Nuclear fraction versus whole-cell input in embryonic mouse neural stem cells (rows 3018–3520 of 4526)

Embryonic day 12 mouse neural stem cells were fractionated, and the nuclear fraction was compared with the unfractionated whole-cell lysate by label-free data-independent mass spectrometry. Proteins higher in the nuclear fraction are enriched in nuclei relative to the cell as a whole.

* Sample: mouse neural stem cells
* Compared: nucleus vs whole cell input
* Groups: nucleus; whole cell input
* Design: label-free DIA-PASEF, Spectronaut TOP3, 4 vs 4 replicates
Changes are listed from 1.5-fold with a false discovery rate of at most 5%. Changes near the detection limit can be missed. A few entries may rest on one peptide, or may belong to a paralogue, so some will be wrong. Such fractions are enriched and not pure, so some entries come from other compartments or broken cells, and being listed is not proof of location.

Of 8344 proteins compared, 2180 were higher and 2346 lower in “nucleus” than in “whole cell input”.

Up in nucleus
Six4: 2-fold, 4/4 agree; Zcrb1: 2-fold, 4/4 agree; Ctbp1: 2-fold, 4/4 agree; Specc1: 2-fold, 4/4 agree; Dnm3: 2-fold, 4/4 agree; Surf6: 2-fold, 4/4 agree; Mad1l1: 2-fold, 4/4 agree; Polr2c: 2-fold, 4/4 agree; Rrs1: 2-fold, 4/4 agree; Glyr1: 2-fold, 4/4 agree; Farp1: 2-fold, 4/4 agree; Rigi: 2-fold, 2/2 agree; Arap3: 2-fold, 3/3 agree; Sox5: 2-fold, 4/4 agree.
Zcchc8: 2-fold, 4/4 agree; Mmtag2: 2-fold, 4/4 agree; Zscan21: 2-fold, 4/4 agree; Tmprss13: 2-fold, 4/4 agree; Plekho1: 2-fold, 4/4 agree; Sh3bp1: 2-fold, 4/4 agree; Evc: 2-fold, 4/4 agree; Bmp2k: 2-fold, 4/4 agree; Alg1: 2-fold, 3/3 agree; Tpst1: 2-fold, 4/4 agree; Hyal2: 2-fold, 4/4 agree; Hadha: 2-fold, 4/4 agree; Poc1a: 2-fold, 4/4 agree; Imp3: 2-fold, 4/4 agree.
Stt3b: 2-fold, 4/4 agree; Kat14: 2-fold, 4/4 agree; Abcd3: 2-fold, 4/4 agree; Scarf1: 2-fold, 3/3 agree; Reep4: 2-fold, 4/4 agree; Map9: 2-fold, 4/4 agree; Serpinf1: 2-fold, 3/3 agree; Amot: 2-fold, 4/4 agree; Dapk1: 2-fold, 4/4 agree; Lrrc8c: 2-fold, 4/4 agree; Plxnb1: 2-fold, 4/4 agree; Kif20b: 2-fold, 4/4 agree; Tfam: 2-fold, 4/4 agree; Npm1: 2-fold, 4/4 agree.
Orc4: 2-fold, 4/4 agree; Rpl7l1: 2-fold, 4/4 agree; Slc23a2: 2-fold, 4/4 agree; Lpcat4: 2-fold, 3/3 agree; Tbc1d12: 2-fold, 4/4 agree; Chic2: 2-fold, 4/4 agree; Cibar1: 2-fold, 4/4 agree; Senp3: 2-fold, 4/4 agree; Phf8: 2-fold, 4/4 agree; Col11a1: 2-fold, 2/2 agree; Egfr: 2-fold, 3/3 agree; Ddx52: 2-fold, 4/4 agree; Sirpa: 2-fold, 4/4 agree; Osbpl5: 2-fold, 4/4 agree.
Rxrb: 2-fold, 4/4 agree; Tmem127: 2-fold, 4/4 agree; Ddx31: 2-fold, 4/4 agree; Fam76a: 2-fold, 4/4 agree; Snrnp27: 2-fold, 4/4 agree; Cbfa2t3: 2-fold, 4/4 agree; Cct8: 2-fold, 4/4 agree; Znf787: 2-fold, 4/4 agree; Dnttip1: 2-fold, 4/4 agree; Ppil1: 2-fold, 4/4 agree; Hadhb: 2-fold, 4/4 agree; Vangl2: 2-fold, 4/4 agree; Pigw: 2-fold, 4/4 agree; Lonp2: 2-fold, 4/4 agree.
Bacc1: 2-fold, 4/4 agree; Trim41: 2-fold, 4/4 agree; Cd109: 2-fold, 4/4 agree; Entpd7: 2-fold, 2/2 agree; Kif26a: 2-fold, 4/4 agree; Rrp8: 2-fold, 4/4 agree; Exosc2: 2-fold, 4/4 agree; Sobp: 2-fold, 4/4 agree; Lrrc8d: 2-fold, 4/4 agree; Tjp1: 2-fold, 4/4 agree; Dlgap5: 2-fold, 4/4 agree; Cdk10: 2-fold, 4/4 agree; Tmem258: 2-fold, 4/4 agree; Ndc1: 2-fold, 4/4 agree.
Ints11: 2-fold, 4/4 agree; Sirt7: 2-fold, 4/4 agree; Bclaf3: 2-fold, 4/4 agree; Fhod3: 2-fold, 4/4 agree; Epb42: 2-fold, 4/4 agree; Lrrc45: 2-fold, 4/4 agree; Nucks1: 2-fold, 4/4 agree; Rfc3: 2-fold, 4/4 agree; Ssbp3: 2-fold, 4/4 agree; Cct2: 2-fold, 4/4 agree; Cdk5rap3: 2-fold, 4/4 agree; Dusp11: 2-fold, 4/4 agree; Stom: 2-fold, 4/4 agree; Zfp91: 2-fold, 4/4 agree.
Mcoln3: 2-fold, 4/4 agree; Exosc10: 2-fold, 4/4 agree; Znf691: 1.9-fold, 4/4 agree; Zfp11: 1.9-fold, 4/4 agree; Mxi1: 1.9-fold, 4/4 agree; Ktn1: 1.9-fold, 4/4 agree; Lsg1: 1.9-fold, 4/4 agree; Polg: 1.9-fold, 4/4 agree; Prpf38b: 1.9-fold, 4/4 agree; Metap1: 1.9-fold, 4/4 agree; Cyth3: 1.9-fold, 4/4 agree; Ppp1r8: 1.9-fold, 4/4 agree; Mpnd: 1.9-fold, 4/4 agree; Ppp1ca: 1.9-fold, 4/4 agree.
Tbp: 1.9-fold, 4/4 agree; Ccdc88c: 1.9-fold, 4/4 agree; Dad1: 1.9-fold, 4/4 agree; Znf580: 1.9-fold, 4/4 agree; Fmnl3: 1.9-fold, 4/4 agree; Phf6: 1.9-fold, 4/4 agree; Nxt2: 1.9-fold, 4/4 agree; Pex2: 1.9-fold, 4/4 agree; Bysl: 1.9-fold, 4/4 agree; Tmem101: 1.9-fold, 3/3 agree; Thap1: 1.9-fold, 4/4 agree; Hnrnpul1: 1.9-fold, 4/4 agree; Foxj3: 1.9-fold, 4/4 agree; Magi1: 1.9-fold, 4/4 agree.
Atp2b4: 1.9-fold, 4/4 agree; Chst2: 1.9-fold, 4/4 agree; Col15a1: 1.9-fold, 4/4 agree; Emilin1: 1.9-fold, 4/4 agree; Zbtb48: 1.9-fold, 4/4 agree; Pecr: 1.9-fold, 4/4 agree; Znf335: 1.9-fold, 4/4 agree; Fancg: 1.9-fold, 4/4 agree; Kdm6b: 1.9-fold, 4/4 agree; Znf664: 1.9-fold, 4/4 agree; Kiaa1549: 1.9-fold, 4/4 agree; Arl6ip6: 1.9-fold, 4/4 agree; Alcam: 1.9-fold, 4/4 agree; Plat: 1.9-fold, 4/4 agree.
Polr2h: 1.9-fold, 4/4 agree; Mterf4: 1.9-fold, 4/4 agree; Arpc1b: 1.9-fold, 4/4 agree; Snrpf: 1.9-fold, 4/4 agree; Fus: 1.9-fold, 4/4 agree; Srebf1: 1.9-fold, 4/4 agree; Cct4: 1.9-fold, 4/4 agree; Plpp3: 1.9-fold, 4/4 agree; Zbtb1: 1.9-fold, 4/4 agree; Pias4: 1.9-fold, 4/4 agree; Wfs1: 1.9-fold, 4/4 agree; Cldnd1: 1.9-fold, 4/4 agree; Manbal: 1.9-fold, 4/4 agree; Cldn12: 1.9-fold, 4/4 agree.
Med10: 1.9-fold, 4/4 agree; Rbsn: 1.9-fold, 4/4 agree; Sesn2: 1.9-fold, 3/3 agree; Hsbp1: 1.9-fold, 4/4 agree; Ap2s1: 1.9-fold, 4/4 agree; Ptcd2: 1.9-fold, 4/4 agree; Cxadr: 1.9-fold, 4/4 agree; Bmpr2: 1.9-fold, 4/4 agree; Bcorl1: 1.9-fold, 4/4 agree; Col2a1: 1.9-fold, 4/4 agree; Msantd4: 1.9-fold, 4/4 agree; Parn: 1.9-fold, 4/4 agree; Ssr1: 1.9-fold, 4/4 agree; Znf106: 1.9-fold, 4/4 agree.
Aig1: 1.9-fold, 2/2 agree; Smdt1: 1.9-fold, 4/4 agree; Ung: 1.9-fold, 4/4 agree; Meis1: 1.9-fold, 4/4 agree; Orc6: 1.9-fold, 4/4 agree; Cmss1: 1.9-fold, 4/4 agree; Cwc22: 1.9-fold, 4/4 agree; Cyp39a1: 1.9-fold, 4/4 agree; Herc2: 1.9-fold, 4/4 agree; Sox6: 1.9-fold, 4/4 agree; Efr3a: 1.9-fold, 4/4 agree; Tbrg1: 1.9-fold, 4/4 agree; Cdca7l: 1.9-fold, 4/4 agree; Slc22a23: 1.9-fold, 4/4 agree.
Pds5b: 1.9-fold, 4/4 agree; Ccnd3: 1.9-fold, 3/3 agree; Klf3: 1.9-fold, 4/4 agree; Angptl2: 1.9-fold, 4/4 agree; Bub3: 1.9-fold, 4/4 agree; Lias: 1.9-fold, 4/4 agree; Nme6: 1.9-fold, 4/4 agree; Nrxn1: 1.9-fold, 3/3 agree; Med16: 1.9-fold, 4/4 agree; Wscd1: 1.9-fold, 2/2 agree; Cct7: 1.9-fold, 4/4 agree; Etv3: 1.9-fold, 4/4 agree; Ap2m1: 1.9-fold, 4/4 agree; Snapc1: 1.9-fold, 4/4 agree.
Caskin2: 1.9-fold, 4/4 agree; Nectin2: 1.9-fold, 4/4 agree; Pisd: 1.9-fold, 4/4 agree; Yipf4: 1.8-fold, 4/4 agree; B9d1: 1.8-fold, 4/4 agree; Top3b: 1.8-fold, 4/4 agree; Urb1: 1.8-fold, 4/4 agree; Rbm12b1: 1.8-fold, 4/4 agree; Lamc1: 1.8-fold, 4/4 agree; Abl1: 1.8-fold, 4/4 agree; Exosc7: 1.8-fold, 4/4 agree; Esf1: 1.8-fold, 4/4 agree; Pf4: 1.8-fold, 4/4 agree; Dysf: 1.8-fold, 4/4 agree.
Rb1: 1.8-fold, 4/4 agree; Nol9: 1.8-fold, 4/4 agree; Tyro3: 1.8-fold, 4/4 agree; Emx1: 1.8-fold, 4/4 agree; Bex4: 1.8-fold, 4/4 agree; Dnajc15: 1.8-fold, 4/4 agree; Srrm4: 1.8-fold, 4/4 agree; Fkbp11: 1.8-fold, 4/4 agree; Enkd1: 1.8-fold, 4/4 agree; Snapc4: 1.8-fold, 4/4 agree; Itga3: 1.8-fold, 3/3 agree; Atp1b1: 1.8-fold, 4/4 agree; Foxm1: 1.8-fold, 4/4 agree; Tet3: 1.8-fold, 4/4 agree.
Bgn: 1.8-fold, 4/4 agree; Pcid2: 1.8-fold, 4/4 agree; Plod1: 1.8-fold, 4/4 agree; Npas3: 1.8-fold, 4/4 agree; Dnajc10: 1.8-fold, 4/4 agree; Coro1c: 1.8-fold, 4/4 agree; Pbx1: 1.8-fold, 4/4 agree; Srrt: 1.8-fold, 4/4 agree; Lin37: 1.8-fold, 4/4 agree; Znf512: 1.8-fold, 4/4 agree; Scmh1: 1.8-fold, 4/4 agree; Rfc1: 1.8-fold, 4/4 agree; Smo: 1.8-fold, 3/3 agree; Dbt: 1.8-fold, 4/4 agree.
Slit1: 1.8-fold, 4/4 agree; Add1: 1.8-fold, 4/4 agree; Chid1: 1.8-fold, 4/4 agree; Ckap2: 1.8-fold, 4/4 agree; Rprd1b: 1.8-fold, 4/4 agree; Wdr82: 1.8-fold, 4/4 agree; Bri3bp: 1.8-fold, 4/4 agree; Ercc2: 1.8-fold, 4/4 agree; Nemp1: 1.8-fold, 4/4 agree; Sco2: 1.8-fold, 4/4 agree; Clspn: 1.8-fold, 4/4 agree; Odf2: 1.8-fold, 4/4 agree; Spg7: 1.8-fold, 4/4 agree; Bach1: 1.8-fold, 4/4 agree.

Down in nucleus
Narf: 2.3-fold, 3/3 agree; Eif3k: 2.3-fold, 4/4 agree; Fermt2: 2.3-fold, 4/4 agree; Uncharacterized protein C11orf98 homolog (Q9D937): 2.3-fold, 4/4 agree; Nopchap1: 2.3-fold, 3/3 agree; Ubap2l: 2.3-fold, 4/4 agree; Bcar1: 2.3-fold, 4/4 agree; Mex3b: 2.3-fold, 4/4 agree; Echdc1: 2.3-fold, 4/4 agree; Glrx5: 2.3-fold, 4/4 agree; Larp1: 2.3-fold, 4/4 agree; Slbp: 2.3-fold, 4/4 agree; Nmt2: 2.3-fold, 4/4 agree; Smg5: 2.3-fold, 4/4 agree; Wdfy3: 2.3-fold, 4/4 agree; Ankrd52: 2.3-fold, 4/4 agree.
Tango6: 2.3-fold, 4/4 agree; Stat2: 2.3-fold, 2/2 agree; Tbk1: 2.3-fold, 4/4 agree; Tspan13: 2.3-fold, 3/3 agree; Fbxo10: 2.3-fold, 4/4 agree; Rps20: 2.3-fold, 4/4 agree; Bloc1s2: 2.3-fold, 4/4 agree; Ambra1: 2.3-fold, 3/3 agree; Svip: 2.3-fold, 3/3 agree; Wdr26: 2.3-fold, 4/4 agree; Zmiz1: 2.3-fold, 4/4 agree; Rpl15: 2.3-fold, 4/4 agree; Dgcr8: 2.3-fold, 4/4 agree; Ncoa3: 2.3-fold, 4/4 agree; Prkaa1: 2.3-fold, 4/4 agree; Vat1: 2.3-fold, 4/4 agree.
Ethe1: 2.3-fold, 4/4 agree; Ssh2: 2.3-fold, 4/4 agree; Uvrag: 2.2-fold, 2/2 agree; Washc4: 2.2-fold, 4/4 agree; Ap4s1: 2.2-fold, 4/4 agree; Srpk1: 2.2-fold, 4/4 agree; Rps9: 2.2-fold, 4/4 agree; Knstrn: 2.2-fold, 4/4 agree; Hs1bp3: 2.2-fold, 4/4 agree; Zranb2: 2.2-fold, 4/4 agree; Trmt1l: 2.2-fold, 4/4 agree; Ajuba: 2.2-fold, 4/4 agree; Vps33b: 2.2-fold, 4/4 agree; Fam193a: 2.2-fold, 4/4 agree; Eif3a: 2.2-fold, 4/4 agree; Kpna6: 2.2-fold, 4/4 agree.
Ston1: 2.2-fold, 2/2 agree; Cox5a: 2.2-fold, 4/4 agree; Plcxd3: 2.2-fold, 2/2 agree; Scd1: 2.2-fold, 3/3 agree; Eif3l: 2.2-fold, 4/4 agree; Rilpl1: 2.2-fold, 4/4 agree; Flnb: 2.2-fold, 4/4 agree; Sub1: 2.2-fold, 4/4 agree; Washc3: 2.2-fold, 3/3 agree; Trmt61a: 2.2-fold, 4/4 agree; Slc25a11: 2.2-fold, 4/4 agree; Cox6b1: 2.2-fold, 4/4 agree; Vps11: 2.2-fold, 4/4 agree; Eif2ak4: 2.2-fold, 4/4 agree; Hdac5: 2.2-fold, 3/3 agree; Srpk2: 2.2-fold, 4/4 agree.
Rhoa: 2.2-fold, 4/4 agree; Arpc3: 2.2-fold, 4/4 agree; Mindy1: 2.2-fold, 4/4 agree; Mtor: 2.2-fold, 4/4 agree; Casc3: 2.2-fold, 4/4 agree; Ppef2: 2.2-fold, 4/4 agree; Maco1: 2.2-fold, 4/4 agree; Nagk: 2.2-fold, 3/3 agree; Gga3: 2.2-fold, 4/4 agree; Ampd2: 2.2-fold, 4/4 agree; Csde1: 2.2-fold, 4/4 agree; Cmip: 2.2-fold, 4/4 agree; Ccdc50: 2.2-fold, 4/4 agree; Tut7: 2.2-fold, 4/4 agree; Flna: 2.2-fold, 4/4 agree; Anks1a: 2.2-fold, 4/4 agree.
Bcr: 2.2-fold, 4/4 agree; Arl5a: 2.2-fold, 3/3 agree; Smg8: 2.2-fold, 4/4 agree; Stat3: 2.2-fold, 4/4 agree; Pnpo: 2.2-fold, 2/2 agree; Pip4k2c: 2.2-fold, 4/4 agree; Snx17: 2.2-fold, 4/4 agree; Carnmt1: 2.2-fold, 4/4 agree; Sirt5: 2.2-fold, 4/4 agree; Evi5: 2.2-fold, 3/3 agree; Sarm1: 2.2-fold, 4/4 agree; Washc2: 2.2-fold, 4/4 agree; Usp34: 2.2-fold, 4/4 agree; Sv2b: 2.2-fold, 3/3 agree; Myo5a: 2.2-fold, 4/4 agree; Zyg11b: 2.2-fold, 4/4 agree.
Fau: 2.2-fold, 4/4 agree; Rabgap1l: 2.2-fold, 3/3 agree; Wwox: 2.2-fold, 4/4 agree; Spag9: 2.2-fold, 4/4 agree; Fez2: 2.2-fold, 4/4 agree; Wdr7: 2.2-fold, 4/4 agree; Arf5: 2.1-fold, 4/4 agree; Zmiz2: 2.1-fold, 3/3 agree; Trim2: 2.1-fold, 4/4 agree; Tecpr1: 2.1-fold, 3/3 agree; Ptk2: 2.1-fold, 4/4 agree; Sec23a: 2.1-fold, 4/4 agree; Rtf1: 2.1-fold, 4/4 agree; Spats2: 2.1-fold, 4/4 agree; Vps25: 2.1-fold, 4/4 agree; Prrc2b: 2.1-fold, 4/4 agree.
Fbh1: 2.1-fold, 4/4 agree; Prkab2: 2.1-fold, 3/3 agree; Dcun1d1: 2.1-fold, 4/4 agree; Ap3s2: 2.1-fold, 2/2 agree; Dcxr: 2.1-fold, 2/2 agree; Lrrc40: 2.1-fold, 4/4 agree; Id4: 2.1-fold, 4/4 agree; Dcp1a: 2.1-fold, 4/4 agree; Rrn3: 2.1-fold, 4/4 agree; Dtd2: 2.1-fold, 4/4 agree; Jmjd6: 2.1-fold, 4/4 agree; Klc1: 2.1-fold, 4/4 agree; Rpl13a: 2.1-fold, 4/4 agree; Phactr4: 2.1-fold, 4/4 agree; Tpm3: 2.1-fold, 4/4 agree; Actr2: 2.1-fold, 4/4 agree.
Sphk2: 2.1-fold, 4/4 agree; Pdxdc1: 2.1-fold, 4/4 agree; Rpl37a: 2.1-fold, 4/4 agree; Armc7: 2.1-fold, 3/3 agree; Ube2e3: 2.1-fold, 4/4 agree; Dip2b: 2.1-fold, 4/4 agree; Rabep2: 2.1-fold, 4/4 agree; Ap4m1: 2.1-fold, 2/2 agree; Wnk1: 2.1-fold, 4/4 agree; Anapc11: 2.1-fold, 4/4 agree; Wbp2: 2.1-fold, 3/3 agree; Ltn1: 2.1-fold, 4/4 agree; Ttc38: 2.1-fold, 3/3 agree; Aar2: 2.1-fold, 4/4 agree; Tbc1d5: 2.1-fold, 4/4 agree; Unc13b: 2.1-fold, 4/4 agree.
Bub1: 2.1-fold, 4/4 agree; Ikbkb: 2.1-fold, 4/4 agree; Szt2: 2.1-fold, 4/4 agree; Mapre1: 2.1-fold, 4/4 agree; Eif4e: 2.1-fold, 4/4 agree; Zfand6: 2.1-fold, 4/4 agree; Nlk: 2.1-fold, 4/4 agree; Hspe1: 2.1-fold, 4/4 agree; Ugp2: 2.1-fold, 4/4 agree; Phka1: 2.1-fold, 3/3 agree; Sephs1: 2.1-fold, 4/4 agree; Vasp: 2.1-fold, 4/4 agree; Lcp1: 2.1-fold, 4/4 agree; Washc1: 2.1-fold, 4/4 agree; Osbpl2: 2.1-fold, 3/3 agree; Inpp1: 2.1-fold, 2/2 agree.
Rpl9: 2.1-fold, 4/4 agree; Afg2a: 2.1-fold, 4/4 agree; Fignl1: 2.1-fold, 4/4 agree; Fbxo42: 2.1-fold, 3/3 agree; Reep5: 2.1-fold, 4/4 agree; Rpl31: 2.1-fold, 4/4 agree; Klhdc2: 2.1-fold, 4/4 agree; Ascc3: 2.1-fold, 4/4 agree; Rps6kb1: 2.1-fold, 4/4 agree; Sfrp1: 2.1-fold, 4/4 agree; Tom1: 2.1-fold, 4/4 agree; Eef1a2: 2.1-fold, 4/4 agree; Smap1: 2.1-fold, 4/4 agree; Irs1: 2.1-fold, 4/4 agree; Rps18: 2.1-fold, 4/4 agree; Dph6: 2.1-fold, 2/2 agree.
Htatsf1: 2.1-fold, 4/4 agree; Cdk1: 2.1-fold, 4/4 agree; Uncharacterized protein C9orf85 homolog (Q9CQ90): 2.1-fold, 4/4 agree; Yap1: 2.1-fold, 4/4 agree; Edc3: 2.1-fold, 4/4 agree; Gigyf2: 2.1-fold, 4/4 agree; Atp6v1e2: 2.1-fold, 2/2 agree; Brcc3: 2.1-fold, 4/4 agree; Bola1: 2.1-fold, 2/2 agree; Dhx29: 2.1-fold, 4/4 agree; Ccdc97: 2.1-fold, 4/4 agree; Eif5: 2.1-fold, 4/4 agree; Igf2bp3: 2.1-fold, 4/4 agree; Efhd2: 2.1-fold, 4/4 agree; Tubb6: 2.1-fold, 4/4 agree; Arpc4: 2.1-fold, 4/4 agree.
Nek1: 2.1-fold, 4/4 agree; Upf1: 2.1-fold, 4/4 agree; Asxl1: 2.1-fold, 4/4 agree; Polr2m: 2.1-fold, 3/3 agree; Sh3glb1: 2.1-fold, 4/4 agree; Nckap5l: 2.1-fold, 4/4 agree; Gemin2: 2.1-fold, 4/4 agree; Kctd5: 2.1-fold, 4/4 agree; Prrc2a: 2-fold, 4/4 agree; Eml4: 2-fold, 4/4 agree; Pde10a: 2-fold, 2/2 agree; Psmd10: 2-fold, 4/4 agree; Dcaf5: 2-fold, 4/4 agree; Oxr1: 2-fold, 4/4 agree; Gpalpp1: 2-fold, 4/4 agree; Gid4: 2-fold, 4/4 agree.
Ndufs4: 2-fold, 4/4 agree; Arl1: 2-fold, 4/4 agree; Bag2: 2-fold, 4/4 agree; Tnpo1: 2-fold, 4/4 agree; Tollip: 2-fold, 4/4 agree; Arfgef2: 2-fold, 4/4 agree; Nek6: 2-fold, 4/4 agree; Vdac1: 2-fold, 4/4 agree; Ncs1: 2-fold, 4/4 agree; Lrrc8b: 2-fold, 4/4 agree; Setd3: 2-fold, 4/4 agree; Cdr2l: 2-fold, 4/4 agree; Mettl6: 2-fold, 4/4 agree; Ypel5: 2-fold, 3/3 agree; Tbc1d4: 2-fold, 4/4 agree; Rnf216: 2-fold, 4/4 agree.
Btbd8: 2-fold, 4/4 agree; Slc44a2: 2-fold, 4/4 agree; Lpp: 2-fold, 4/4 agree; Gkap1: 2-fold, 4/4 agree; Gps1: 2-fold, 4/4 agree; Ppp1r13l: 2-fold, 4/4 agree; Shq1: 2-fold, 3/3 agree; Oat: 2-fold, 4/4 agree; Naa30: 2-fold, 4/4 agree; Phactr1: 2-fold, 2/2 agree; Drg1: 2-fold, 4/4 agree; Midn: 2-fold, 4/4 agree; Irf2bp2: 2-fold, 4/4 agree; Ftl1: 2-fold, 4/4 agree; Dpcd: 2-fold, 4/4 agree; Ascc1: 2-fold, 4/4 agree.
Wipf2: 2-fold, 4/4 agree; Tnpo2: 2-fold, 4/4 agree; Wdr13: 2-fold, 4/4 agree; Kif13a: 2-fold, 4/4 agree; Prag1: 2-fold, 4/4 agree; Trmt11: 2-fold, 4/4 agree; Parg: 2-fold, 4/4 agree; Ybx1: 2-fold, 4/4 agree; Tsen15: 2-fold, 4/4 agree; Recql5: 2-fold, 4/4 agree; Nfu1: 2-fold, 4/4 agree.